**Saccharomyces cerevisiae Vacuolar protein sorting-associated protein 17 (VPS17) [P32913]**

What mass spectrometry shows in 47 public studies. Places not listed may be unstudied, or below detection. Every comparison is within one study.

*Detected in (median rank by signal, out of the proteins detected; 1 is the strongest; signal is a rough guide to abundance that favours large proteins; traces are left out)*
cultured cells; rank 1800 of 3700 (45 studies, middle half 1600 to 2200)

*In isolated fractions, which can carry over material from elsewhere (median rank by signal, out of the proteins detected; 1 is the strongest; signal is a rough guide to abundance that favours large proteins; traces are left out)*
cultured cells, crude membranes; rank 290 of 3500 (1 study)
cultured cells, 24,000 g pellet; rank 730 of 3400 (1 study)
cultured cells, 78,000 g pellet; rank 680 of 2800 (1 study)
cultured cells, 12,000 g pellet; rank 970 of 3600 (1 study)

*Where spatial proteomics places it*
endosome (UniProt gives endomembrane system); yeast cells

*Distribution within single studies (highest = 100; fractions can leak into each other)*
fractions of cultured cells: crude membranes 100, whole 66, carbonate-washed membranes 37, ER membranes, Rtn1 immunoisolation 26
fractions of cultured cells: 24,000 g pellet 100, 78,000 g pellet 96, 12,000 g pellet 78, 6,000 g pellet 49, down to cytosol 8

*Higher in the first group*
tunicamycin (4 h) vs untreated — wild-type Saccharomyces cerevisiae cells grown in SCD medium — 1.8-fold (n=4)
tunicamycin (4 h) vs untreated, in rpn4 deletion cells — wild-type Saccharomyces cerevisiae cells grown in SCD medium — 1.6-fold (n=4)
42 °C for 60 min vs 25 °C, wild type — Saccharomyces cerevisiae cells — 2.4-fold (n=3)

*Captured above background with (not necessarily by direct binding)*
GFP-Atg11 pull-down vs GFP alone — anti-GFP pull-downs from phosphate-starved Saccharomyces cerevisiae cells — 7.6-fold (n=4)

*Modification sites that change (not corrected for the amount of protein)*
S536 phosphorylation (P32913): starvation vs exponential growth — Saccharomyces cerevisiae BY4741 cells — 3.7-fold higher (n=2)
S544 phosphorylation (P32913): starvation vs exponential growth — Saccharomyces cerevisiae BY4741 cells — 4.8-fold higher (n=2)